**ALDOA – Fructose-bisphosphate aldolase in Macaca mulatta**

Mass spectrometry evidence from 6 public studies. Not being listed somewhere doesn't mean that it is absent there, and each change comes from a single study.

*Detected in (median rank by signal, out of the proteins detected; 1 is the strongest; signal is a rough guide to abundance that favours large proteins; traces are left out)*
skeletal muscle | #13 of 2000 (1 study)
entorhinal cortex | #22 of 1300 (1 study)
primary visual cortex | #23 of 1200 (1 study)
dorsolateral prefrontal cortex | #25 of 1100 (1 study)
seminal plasma | #93 of 1600 (1 study)
cerebrospinal fluid | #240 of 750 (1 study)

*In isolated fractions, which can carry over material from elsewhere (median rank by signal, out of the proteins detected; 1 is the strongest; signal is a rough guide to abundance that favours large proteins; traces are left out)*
lens nucleus, water-insoluble fraction | #81 of 270 (1 study)
amniotic fluid, depleted of abundant proteins | #180 of 1300 (1 study)